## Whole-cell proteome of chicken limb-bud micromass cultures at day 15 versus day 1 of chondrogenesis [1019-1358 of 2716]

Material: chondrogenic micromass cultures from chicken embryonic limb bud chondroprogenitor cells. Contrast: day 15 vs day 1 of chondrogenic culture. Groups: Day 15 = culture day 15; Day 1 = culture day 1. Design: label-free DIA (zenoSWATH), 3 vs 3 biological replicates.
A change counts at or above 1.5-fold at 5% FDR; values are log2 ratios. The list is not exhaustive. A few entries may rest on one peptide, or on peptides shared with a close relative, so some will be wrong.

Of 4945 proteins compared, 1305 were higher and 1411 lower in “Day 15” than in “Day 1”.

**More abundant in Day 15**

| Symbol | Protein name | Log2 fold change | Replicates agreeing |
| --- | --- | --- | --- |
| GBE1 | 1,4-alpha-glucan branching enzyme | +1.6 | 3/3 |
| SLC16A1 | Monocarboxylate transporter 1 | +1.5 | 3/3 |
| ETFRF1 | Uncharacterized protein | +1.5 | 3/3 |
| SULT1E1 | Sulfotransferase | +1.5 | 3/3 |
| ANXA1 | Maillard deglycase | +1.5 | 3/3 |
| RAB7L1 | Ras-related protein Rab | +1.5 | 3/3 |
| DNAJB4 | J domain-containing protein | +1.5 | 3/3 |
| SNX18 | Sorting nexin | +1.5 | 3/3 |
| ERGIC1 | Uncharacterized protein | +1.5 | 3/3 |
| vinculin | Metavinculin | +1.5 | 3/3 |
| ALG12 | Mannosyltransferase | +1.5 | 3/3 |
| JUN | Proto-oncogene c-Jun | +1.5 | 3/3 |
| TMED2 | GOLD domain-containing protein | +1.5 | 3/3 |
| MSRA | Peptide-methionine (S)-S-oxide reductase | +1.5 | 3/3 |
| OSTF1 | Osteoclast-stimulating factor 1 | +1.5 | 3/3 |
| ITGB5 | Integrin beta | +1.5 | 3/3 |
| SLC9A6 | Sodium/hydrogen exchanger | +1.5 | 3/3 |
| LPCAT3 | Uncharacterized protein | +1.5 | 3/3 |
| C1H22orf23 | Uncharacterized protein | +1.5 | 3/3 |
| ITGB2 | Integrin beta | +1.5 | 3/3 |
| CCDC93 | Coiled-coil domain-containing protein 93 | +1.5 | 3/3 |
| WDR1 | WD repeat-containing protein 1 | +1.5 | 3/3 |
| DDTL | Uncharacterized protein | +1.5 | 3/3 |
| RCJMB04_4c7 | GRAM domain-containing protein | +1.5 | 3/3 |
| ABCC4 | Multidrug resistance protein 4 | +1.5 | 3/3 |
| DET1 | Uncharacterized protein | +1.5 | 2/2 |
| FSBP | Myb_DNA-bind_5 domain-containing protein | +1.5 | 3/3 |
| DIP2C | DMAP_binding domain-containing protein | +1.5 | 3/3 |
| QDPR | Uncharacterized protein | +1.5 | 3/3 |
| MAPK3 | Mitogen-activated protein kinase | +1.5 | 3/3 |
| PMVK | Phosphomevalonate kinase | +1.5 | 3/3 |
| PPIB | Peptidyl-prolyl cis-trans isomerase | +1.5 | 3/3 |
| ACTN4 | Alpha-actinin-4 | +1.5 | 3/3 |
| QSOX1 | Sulfhydryl oxidase | +1.5 | 3/3 |
| ARPC5 | Actin-related protein 2/3 complex subunit 5 | +1.5 | 3/3 |
| CYTB | Cytochrome b | +1.5 | 3/3 |
| KYAT3 | Cysteine-S-conjugate beta-lyase 2 | +1.5 | 3/3 |
| RRAS | Uncharacterized protein | +1.5 | 3/3 |
| ACTN2 | Alpha-actinin-2 | +1.5 | 3/3 |
| PAM | Uncharacterized protein | +1.5 | 3/3 |
| LANCL2 | Uncharacterized protein | +1.5 | 3/3 |
| RHOJ | Uncharacterized protein | +1.5 | 2/2 |
| LMOD1 | WH2 domain-containing protein | +1.5 | 3/3 |
| FAM3C | Protein FAM3C | +1.5 | 3/3 |
| Q7T0B7 | Macrophage migration inhibitory factor | +1.5 | 3/3 |
| RCJMB04_16b11 | Solute carrier family 35 member A3 | +1.5 | 3/3 |
| FAHD1 | FAA_hydrolase domain-containing protein | +1.5 | 3/3 |
| SOD1 | Superoxide dismutase | +1.5 | 3/3 |
| HK1 | Hexokinase | +1.5 | 3/3 |
| EML1 | Uncharacterized protein | +1.5 | 3/3 |
| GPX4 | Glutathione peroxidase | +1.5 | 3/3 |
| TMEM120A | Uncharacterized protein | +1.5 | 3/3 |
| TMEM167A | Protein kish-A | +1.5 | 3/3 |
| IVNS1ABP | BTB domain-containing protein | +1.5 | 3/3 |
| LOC420039 | IF rod domain-containing protein | +1.5 | 3/3 |
| LMOD3 | WH2 domain-containing protein | +1.5 | 3/3 |
| CAMK2G | Calcium/calmodulin-dependent protein kinase | +1.5 | 3/3 |
| ERP44 | Thioredoxin domain-containing protein | +1.5 | 3/3 |
| THYN1 | Thymocyte nuclear protein 1 | +1.5 | 3/3 |
| GAS6 | Uncharacterized protein | +1.5 | 3/3 |
| TLCD1 | TLC domain-containing protein 1 | +1.5 | 3/3 |
| STXBP5 | Uncharacterized protein | +1.5 | 3/3 |
| A0A1D5PG73 | Uncharacterized protein | +1.5 | 3/3 |
| RCJMB04_13l7 | Protein disulfide-isomerase A4 | +1.5 | 3/3 |
| SYNGR2 | Synaptogyrin | +1.5 | 3/3 |
| NPC1 | SSD domain-containing protein | +1.5 | 3/3 |
| RAB1B | Uncharacterized protein | +1.5 | 3/3 |
| AKR1B1 | Aldo_ket_red domain-containing protein | +1.5 | 3/3 |
| I6ZIP5 | Aminopeptidase | +1.5 | 3/3 |
| MPST | Uncharacterized protein | +1.5 | 3/3 |
| QPCTL | Glutaminyl-peptide cyclotransferase | +1.5 | 3/3 |
| DHRSX | Uncharacterized protein | +1.5 | 3/3 |
| AKR1B1 | Aldo_ket_red domain-containing protein | +1.5 | 3/3 |
| ATG16L2 | WD_REPEATS_REGION domain-containing protein | +1.5 | 2/2 |
| GOLGA4 | GRIP domain-containing protein | +1.5 | 3/3 |
| COL12A1 | Collagen alpha-1(XII) chain | +1.4 | 3/3 |
| ACSS1A | Acetyl-coenzyme A synthetase | +1.4 | 3/3 |
| CARS | Cysteinyl-tRNA synthetase | +1.4 | 3/3 |
| RAB7A | Uncharacterized protein | +1.4 | 3/3 |
| ASAP2 | Uncharacterized protein | +1.4 | 2/2 |
| SNX7 | PX domain-containing protein | +1.4 | 3/3 |
| GALK2 | Uncharacterized protein | +1.4 | 3/3 |
| PGM2 | Uncharacterized protein | +1.4 | 3/3 |
| FAM210B | DUF1279 domain-containing protein | +1.4 | 3/3 |
| LOC107050229 | Glucosylceramidase | +1.4 | 3/3 |
| ARL8BL | ADP-ribosylation factor-like 8B-like | +1.4 | 3/3 |
| PAFAH1B2 | Platelet-activating factor acetylhydrolase IB subunit alpha2 | +1.4 | 3/3 |
| GULP1 | PID domain-containing protein | +1.4 | 3/3 |
| SWAP70 | Switch-associated protein 70 | +1.4 | 3/3 |
| PRCP | Uncharacterized protein | +1.4 | 3/3 |
| PDIA6 | Protein disulfide-isomerase A6 | +1.4 | 3/3 |
| SASS6 | Spindle assembly abnormal protein 6 homolog | +1.4 | 3/3 |
| RCJMB04_25m5 | Large neutral amino acids transporter small subunit 1 | +1.4 | 3/3 |
| RCJMB04_8f10 | Protein kinase domain-containing protein | +1.4 | 3/3 |
| LOC772071 | ENTH domain-containing protein | +1.4 | 3/3 |
| SRI | Uncharacterized protein | +1.4 | 3/3 |
| DIAPH2 | Uncharacterized protein | +1.4 | 3/3 |
| HOOK3 | Calponin-homology (CH) domain-containing protein | +1.4 | 3/3 |
| RRBP1 | Rib_recp_KP_reg domain-containing protein | +1.4 | 3/3 |
| ATL1 | GB1/RHD3-type G domain-containing protein | +1.4 | 3/3 |
| PROSC | Pyridoxal phosphate homeostasis protein | +1.4 | 3/3 |
| EPHX1L | Epoxide hydrolase | +1.4 | 3/3 |
| B-F-S-b2m01 | Beta-2-microglobulin | +1.4 | 3/3 |
| RCJMB04_28i23 | Stromal cell derived factor 2 like 1 | +1.4 | 3/3 |
| ANXA4 | Annexin | +1.4 | 3/3 |
| SIGMAR1 | Sigma 1-type opioid receptor | +1.4 | 3/3 |
| NIPSNAP3A | Uncharacterized protein | +1.4 | 3/3 |
| SPRYD7 | SPRY domain-containing protein 7 | +1.4 | 3/3 |
| LOC107049269 | Glycine N-acyltransferase-like protein | +1.4 | 3/3 |
| ARPC2 | Arp2/3 complex 34 kDa subunit | +1.4 | 3/3 |
| FKBP12 | Peptidylprolyl isomerase | +1.4 | 3/3 |
| PAWR | Uncharacterized protein | +1.4 | 3/3 |
| KIF6 | Kinesin-like protein | +1.4 | 3/3 |
| KRT75L4 | IF rod domain-containing protein | +1.4 | 3/3 |
| LPP | Lipoma-preferred partner homolog | +1.4 | 3/3 |
| HTRA1 | Uncharacterized protein | +1.4 | 3/3 |
| LOC424401 | 14 kDa phosphohistidine phosphatase | +1.4 | 3/3 |
| LOC420860 | Transmembrane protein 14C | +1.4 | 3/3 |
| NADB-LER5 | NADB-LER5 | +1.4 | 3/3 |
| AGO2 | Protein argonaute-2 | +1.4 | 3/3 |
| FANCI | Fanconi anemia group I protein | +1.4 | 2/2 |
| RCJMB04_30e16 | Niban 1/2/3 domain-containing protein | +1.4 | 3/3 |
| BNIP2 | CRAL-TRIO domain-containing protein | +1.4 | 3/3 |
| OAT | Ornithine--oxo-acid aminotransferase | +1.4 | 3/3 |
| BCAP29 | Endoplasmic reticulum transmembrane protein | +1.4 | 3/3 |
| LOC424109 | Uncharacterized protein | +1.4 | 3/3 |
| MAN2C1 | Alpha-mannosidase | +1.4 | 3/3 |
| ABCG2 | ATP-binding cassette sub-family G member 2 | +1.4 | 3/3 |
| MAOA | Amine oxidase | +1.4 | 3/3 |
| TOMM40L | Uncharacterized protein | +1.4 | 3/3 |
| PGPEP1 | Pyroglutamyl-peptidase I | +1.4 | 3/3 |
| FUT13 | Peptide-O-fucosyltransferase | +1.4 | 3/3 |
| SYNE3 | KASH domain-containing protein | +1.4 | 3/3 |
| TPM1 | Tropomyosin alpha-1 chain | +1.4 | 3/3 |
| ERP29 | Endoplasmic reticulum resident protein 29 | +1.4 | 3/3 |
| TGFB1I1 | Paxillin | +1.4 | 3/3 |
| RLBP1 | Retinaldehyde-binding protein 1 | +1.4 | 3/3 |
| TMEM38B | Uncharacterized protein | +1.4 | 3/3 |
| CANX | Uncharacterized protein | +1.4 | 3/3 |
| HIBADH | 3-hydroxyisobutyrate dehydrogenase | +1.4 | 3/3 |
| PTPN2 | Uncharacterized protein | +1.4 | 3/3 |
| ESYT2 | Uncharacterized protein | +1.4 | 3/3 |
| RCJMB04_2p21 | Signal sequence receptor subunit alpha | +1.4 | 3/3 |
| NPEPL1 | CYTOSOL_AP domain-containing protein | +1.4 | 3/3 |
| FLNB | Uncharacterized protein | +1.4 | 3/3 |
| MIEN1 | Uncharacterized protein | +1.3 | 3/3 |
| ERLIN2 | PHB domain-containing protein | +1.3 | 3/3 |
| ARF4 | ADP-ribosylation factor 5 | +1.3 | 3/3 |
| SNX9 | Sorting nexin | +1.3 | 3/3 |
| FLNA | Uncharacterized protein | +1.3 | 3/3 |
| BAG3 | Uncharacterized protein | +1.3 | 3/3 |
| KDELC2 | CAP10 domain-containing protein | +1.3 | 3/3 |
| EHD4 | Uncharacterized protein | +1.3 | 3/3 |
| SCRN3 | Uncharacterized protein | +1.3 | 3/3 |
| SNX3 | PX domain-containing protein | +1.3 | 3/3 |
| A0A3Q2TYW1 | Uncharacterized protein | +1.3 | 2/2 |
| RAB21 | Ras-related protein Rab-21 | +1.3 | 3/3 |
| SLC25A20 | Uncharacterized protein | +1.3 | 3/3 |
| MINPP1 | 2,3-bisphosphoglycerate 3-phosphatase | +1.3 | 3/3 |
| ATP6V1E1 | Uncharacterized protein | +1.3 | 3/3 |
| IDH1 | Isocitrate dehydrogenase | +1.3 | 3/3 |
| VMA21 | Vacuolar ATPase assembly integral membrane protein VMA21 | +1.3 | 3/3 |
| NT5DC3 | Uncharacterized protein | +1.3 | 3/3 |
| WASHC4 | Uncharacterized protein | +1.3 | 3/3 |
| ANKMY2 | Ankyrin repeat and MYND domain-containing protein 2 | +1.3 | 3/3 |
| UXS1 | UDP-glucuronate decarboxylase 1 | +1.3 | 3/3 |
| HSPA12A | Uncharacterized protein | +1.3 | 3/3 |
| TEX264 | Uncharacterized protein | +1.3 | 3/3 |
| RCJMB04_19f23 | Dolichyl-diphosphooligosaccharide--protein glycosyltransferase subunit KCP2 | +1.3 | 3/3 |
| TPM3 | Uncharacterized protein | +1.3 | 3/3 |

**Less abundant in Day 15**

| Symbol | Description | Log2 fold change | Replicates agreeing |
| --- | --- | --- | --- |
| SOX8 | Transcription factor SOX-8 | -1.4 | 2/2 |
| ACOT7 | Uncharacterized protein | -1.4 | 3/3 |
| HSPG | Basement membrane-specific heparan sulfate proteoglycan core protein | -1.4 | 3/3 |
| RIDA | 2-iminobutanoate/2-iminopropanoate deaminase | -1.4 | 3/3 |
| NOVA1 | Uncharacterized protein | -1.4 | 3/3 |
| CFDP1 | Craniofacial development protein 1 | -1.4 | 2/2 |
| BCL7B | Uncharacterized protein | -1.4 | 3/3 |
| ZMIZ1 | SP-RING-type domain-containing protein | -1.4 | 2/2 |
| CAPZA2 | F-actin-capping protein subunit alpha | -1.4 | 3/3 |
| NDUFS4 | NADH dehydrogenase [ubiquinone] iron-sulfur protein 4, mitochondrial | -1.4 | 3/3 |
| A0A3Q2UMD8 | Uncharacterized protein | -1.4 | 3/3 |
| STEAP3 | Uncharacterized protein | -1.4 | 3/3 |
| LIMA1 | LIM zinc-binding domain-containing protein | -1.4 | 3/3 |
| MLF2 | Uncharacterized protein | -1.4 | 3/3 |
| CSE1L | Chromosome segregation 1-like protein | -1.4 | 3/3 |
| CDK19 | Protein kinase domain-containing protein | -1.4 | 3/3 |
| ASMTL | Uncharacterized protein | -1.4 | 3/3 |
| ENDOG | Uncharacterized protein | -1.4 | 2/2 |
| PXDN | Peroxidase | -1.4 | 3/3 |
| TIMM50 | Mitochondrial import inner membrane translocase subunit TIM50 | -1.4 | 3/3 |
| PPP4R1 | WRNPLPNID domain-containing protein | -1.4 | 3/3 |
| PPM1L | PPM-type phosphatase domain-containing protein | -1.4 | 3/3 |
| PHB | Prohibitin | -1.4 | 3/3 |
| CTNND1 | Uncharacterized protein | -1.4 | 3/3 |
| E1BRT8 | Lysine demethylase 2B | -1.4 | 3/3 |
| RBM19 | Uncharacterized protein | -1.4 | 3/3 |
| NAT10 | RNA cytidine acetyltransferase | -1.4 | 3/3 |
| ZFR2 | DZF domain-containing protein | -1.4 | 3/3 |
| UTP14A | Uncharacterized protein | -1.4 | 3/3 |
| MRPL41 | Uncharacterized protein | -1.4 | 3/3 |
| MYEF2 | Uncharacterized protein | -1.4 | 3/3 |
| DDX21 | RNA helicase | -1.4 | 3/3 |
| SMARCD2 | SWIB domain-containing protein | -1.4 | 3/3 |
| FRK | Tyrosine-protein kinase | -1.4 | 2/2 |
| ILF3 | Uncharacterized protein | -1.4 | 3/3 |
| DIMT1 | rRNA adenine N(6)-methyltransferase | -1.4 | 3/3 |
| NIFK | RRM domain-containing protein | -1.4 | 3/3 |
| NCKIPSD | SH3 domain-containing protein | -1.4 | 2/2 |
| ATP5A1Z | ATP synthase subunit alpha | -1.4 | 3/3 |
| RRS1 | Ribosome biogenesis regulatory protein | -1.4 | 3/3 |
| DHX30 | RNA helicase | -1.4 | 3/3 |
| TEX10 | Testis-expressed protein 10 homolog | -1.4 | 3/3 |
| SQLE | Squalene monooxygenase | -1.4 | 3/3 |
| MPHOSPH6 | Uncharacterized protein | -1.4 | 2/2 |
| BDH1A | Uncharacterized protein | -1.4 | 3/3 |
| D0VX26 | Cytochrome c | -1.4 | 3/3 |
| CPSF4 | Cleavage and polyadenylation specificity factor subunit 4 | -1.4 | 3/3 |
| CNN1 | Calponin | -1.4 | 3/3 |
| EDC3 | Enhancer of mRNA-decapping protein 3 | -1.4 | 3/3 |
| KDM4A | [Histone H3]-trimethyl-L-lysine(9) demethylase | -1.4 | 2/2 |
| A0A1L1RMI5 | Death inducer-obliterator 1 | -1.4 | 2/2 |
| RCC2 | Uncharacterized protein | -1.4 | 3/3 |
| RCJMB04_25f13 | LisH domain-containing protein | -1.3 | 3/3 |
| MAD2L1 | HORMA domain-containing protein | -1.3 | 3/3 |
| PPP4R3A | SMK-1 domain-containing protein | -1.3 | 3/3 |
| CWC15 | Uncharacterized protein | -1.3 | 3/3 |
| KIDINS220 | ANK_REP_REGION domain-containing protein | -1.3 | 3/3 |
| CHTOP | FoP_duplication domain-containing protein | -1.3 | 3/3 |
| LOC107054982 | SP-RING-type domain-containing protein | -1.3 | 2/2 |
| UCHL5 | Ubiquitin carboxyl-terminal hydrolase | -1.3 | 3/3 |
| DCTN2 | Dynactin subunit 2 | -1.3 | 3/3 |
| ROR2 | Receptor tyrosine kinase-like orphan receptor 2 | -1.3 | 3/3 |
| SRSF6 | Uncharacterized protein | -1.3 | 3/3 |
| HMGCR | 3-hydroxy-3-methylglutaryl coenzyme A reductase | -1.3 | 3/3 |
| SPTLC1 | Aminotran_1_2 domain-containing protein | -1.3 | 3/3 |
| SYNE2 | Uncharacterized protein | -1.3 | 3/3 |
| FAM169A | Uncharacterized protein | -1.3 | 3/3 |
| HNRNPA3 | Uncharacterized protein | -1.3 | 3/3 |
| NELFA | HDAg domain-containing protein | -1.3 | 3/3 |
| BCAS2 | Pre-mRNA-splicing factor SPF27 | -1.3 | 3/3 |
| FAM103A1 | Family with sequence similarity 103 member A1 | -1.3 | 3/3 |
| POLE3 | CBFD_NFYB_HMF domain-containing protein | -1.3 | 3/3 |
| PHF3 | Uncharacterized protein | -1.3 | 2/2 |
| RCJMB04_2a19 | WD_REPEATS_REGION domain-containing protein | -1.3 | 3/3 |
| DHX38 | RNA helicase | -1.3 | 3/3 |
| RCJMB04_35b4 | SURF6 domain-containing protein | -1.3 | 3/3 |
| RPL31 | 60S ribosomal protein L31 | -1.3 | 3/3 |
| PRMT4 | Coactivator-associated arginine methyltransferase 1 | -1.3 | 3/3 |
| LOC100859276 | RNA binding motif protein 4B | -1.3 | 3/3 |
| PRDM11 | SET domain-containing protein | -1.3 | 3/3 |
| PRPH | IF rod domain-containing protein | -1.3 | 3/3 |
| MMS19 | MMS19 nucleotide excision repair protein | -1.3 | 3/3 |
| RANBP1 | RanBD1 domain-containing protein | -1.3 | 3/3 |
| MRPS30 | Uncharacterized protein | -1.3 | 3/3 |
| BCLAF1 | Uncharacterized protein | -1.3 | 3/3 |
| PHF10 | PHD finger protein 10 | -1.3 | 3/3 |
| YTHDF2 | YTH domain-containing protein | -1.3 | 2/2 |
| ITCH | E3 ubiquitin-protein ligase | -1.3 | 3/3 |
| SCD | FA_desaturase domain-containing protein | -1.3 | 3/3 |
| H2AFY | Core histone macro-H2A | -1.3 | 3/3 |
| RXRA | Uncharacterized protein | -1.3 | 3/3 |
| UTP3 | Sas10 domain-containing protein | -1.3 | 3/3 |
| ZFX | Uncharacterized protein | -1.3 | 3/3 |
| PHF6 | Uncharacterized protein | -1.3 | 3/3 |
| RCJMB04_1i19 | Thymopoietin | -1.3 | 3/3 |
| TMEM223 | Uncharacterized protein | -1.3 | 3/3 |
| PDS5A | Sister chromatid cohesion protein PDS5 homolog A | -1.3 | 3/3 |
| LUC7L3 | Uncharacterized protein | -1.3 | 3/3 |
| A0A3Q3AT23 | SAP domain-containing protein | -1.3 | 3/3 |
| PHAX | Phosphorylated adapter RNA export protein | -1.3 | 3/3 |
| CYGB | Cytoglobin | -1.3 | 3/3 |
| INTS1 | DUF3677 domain-containing protein | -1.3 | 3/3 |
| XPO5 | Importin N-terminal domain-containing protein | -1.3 | 3/3 |
| SNAP23 | Synaptosomal-associated protein | -1.3 | 3/3 |
| PPME1 | Protein phosphatase methylesterase 1 | -1.3 | 3/3 |
| A0A1D5P5W8 | Uncharacterized protein | -1.3 | 3/3 |
| RBP5 | Uncharacterized protein | -1.3 | 3/3 |
| EI24 | Uncharacterized protein | -1.3 | 3/3 |
| QTRT2 | Queuine tRNA-ribosyltransferase accessory subunit 2 | -1.3 | 3/3 |
| HMGCR | 3-hydroxy-3-methylglutaryl coenzyme A reductase | -1.3 | 2/2 |
| NT5DC2 | Uncharacterized protein | -1.3 | 3/3 |
| SMG5 | PINc domain-containing protein | -1.3 | 3/3 |
| TJP1 | Uncharacterized protein | -1.3 | 3/3 |
| LOC107050474 | Uncharacterized protein | -1.3 | 3/3 |
| FAM134C | RETREG1-3/ARL6IP-like N-terminal reticulon-homology domain-containing protein | -1.3 | 2/2 |
| OSBPL8 | Oxysterol-binding protein | -1.3 | 3/3 |
| MRPS6 | 28S ribosomal protein S6, mitochondrial | -1.3 | 3/3 |
| ASPG | Asparaginase | -1.3 | 3/3 |
| CCNK | Uncharacterized protein | -1.3 | 3/3 |
| DDX54 | ATP-dependent RNA helicase | -1.3 | 3/3 |
| LIG3 | DNA ligase | -1.3 | 3/3 |
| PCBD1 | 4a-hydroxytetrahydrobiopterin dehydratase | -1.3 | 3/3 |
| MED16 | Mediator of RNA polymerase II transcription subunit 16 | -1.3 | 3/3 |
| MED1 | Mediator of RNA polymerase II transcription subunit 1 | -1.3 | 3/3 |
| CDKN2AIP | Uncharacterized protein | -1.3 | 3/3 |
| TTYH3 | Protein tweety homolog | -1.3 | 2/2 |
| GPATCH8 | Uncharacterized protein | -1.3 | 2/2 |
| FCF1 | PINc domain-containing protein | -1.3 | 3/3 |
| CTCF | Transcriptional repressor CTCF | -1.3 | 3/3 |
| LOC107056305 | DNA-directed RNA polymerase | -1.3 | 3/3 |
| A0A3Q2U5U9 | Uncharacterized protein | -1.3 | 3/3 |
| MRPS9 | Uncharacterized protein | -1.3 | 3/3 |
| POLR1A | DNA-directed RNA polymerase subunit | -1.3 | 3/3 |
| PHIP | Uncharacterized protein | -1.2 | 3/3 |
| DHRS3 | Uncharacterized protein | -1.2 | 2/2 |
| COQ5 | 2-methoxy-6-polyprenyl-1,4-benzoquinol methylase, mitochondrial | -1.2 | 3/3 |
| CEBPZ | CBF domain-containing protein | -1.2 | 3/3 |
| UTP11 | U3 small nucleolar RNA-associated protein 11 | -1.2 | 3/3 |
| ARHGEF17 | Uncharacterized protein | -1.2 | 3/3 |
| DCLK1 | Uncharacterized protein | -1.2 | 3/3 |
| OTUB1 | Ubiquitin thioesterase | -1.2 | 3/3 |
| BIN1 | Uncharacterized protein | -1.2 | 2/2 |
| IWS1 | TFIIS N-terminal domain-containing protein | -1.2 | 3/3 |
| PYROXD1 | Pyridine nucleotide-disulfide oxidoreductase domain-containing protein 1 | -1.2 | 2/2 |
| MINA | Bifunctional lysine-specific demethylase and histidyl-hydroxylase | -1.2 | 3/3 |
| A0A1D5PFW3 | Splicing regulatory glutamic acid and lysine rich protein 1 | -1.2 | 3/3 |
| TMEM70 | Transmembrane protein 70, mitochondrial | -1.2 | 3/3 |
| DMAP1 | Uncharacterized protein | -1.2 | 3/3 |
| GTF2B | General transcription factor TFIIB | -1.2 | 3/3 |
| DHFR | Dihydrofolate reductase | -1.2 | 3/3 |
| LRWD1 | WD_REPEATS_REGION domain-containing protein | -1.2 | 3/3 |
| IGBP1 | Uncharacterized protein | -1.2 | 3/3 |
| TAF15 | Uncharacterized protein | -1.2 | 3/3 |
| MAP7D1 | Uncharacterized protein | -1.2 | 3/3 |
| PHF2 | Uncharacterized protein | -1.2 | 3/3 |
| LYPLA1 | Abhydrolase_2 domain-containing protein | -1.2 | 3/3 |
| RBM26 | Uncharacterized protein | -1.2 | 3/3 |
| STAG1 | SCD domain-containing protein | -1.2 | 3/3 |
| PFKFB4L | 6-phosphofructo-2-kinase | -1.2 | 2/2 |
| ZMYND8 | Uncharacterized protein | -1.2 | 3/3 |
| ZC3H11B | Uncharacterized protein | -1.2 | 3/3 |
| MED24 | Mediator complex subunit 24 | -1.2 | 3/3 |
| CPSF6 | Cleavage and polyadenylation specificity factor subunit 6 | -1.2 | 3/3 |
| RCJMB04_12a18 | Large ribosomal subunit protein uL30 | -1.2 | 3/3 |
| EYA3 | Eyes absent homolog | -1.2 | 3/3 |
| NOLC1 | LisH domain-containing protein | -1.2 | 3/3 |
| NOP16 | Nucleolar protein 16 | -1.2 | 3/3 |
| NOP58 | Nop domain-containing protein | -1.2 | 3/3 |
| MYO1A | Unconventional myosin-Ia | -1.2 | 3/3 |
| CTDP1 | RNA polymerase II subunit A C-terminal domain phosphatase | -1.2 | 3/3 |